# astB N-succinylarginine dihydrolase, Pseudomonas putida

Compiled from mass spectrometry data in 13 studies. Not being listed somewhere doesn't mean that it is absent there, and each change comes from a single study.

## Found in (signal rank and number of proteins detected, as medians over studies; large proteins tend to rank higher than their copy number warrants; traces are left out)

  cultured cells | no. 820 of 2000 (13 studies, middle half 710 to 920)

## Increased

  engineered Pseudomonas putida KT2440 strain 2162 cells; gacA deletion vs parent strain: 1.7× (n=4)

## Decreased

  Pseudomonas putida KT2440 strain HGL0638 cultured in M9 glucose medium; isoprenol vs no isoprenol: 2.5× (n=3)
  Pseudomonas putida KT2440 wild-type strain cultures; glucose with acetate vs glucose alone: 2× (n=3)
  Pseudomonas putida KT2440 engineered strain 2595; 48 h vs 8 h in deepwell plates: 1.8× (n=3)
  Pseudomonas putida KT2440 cells; 50 uM PQQ vs DMSO, start-phase culture: 1.8× (n=4)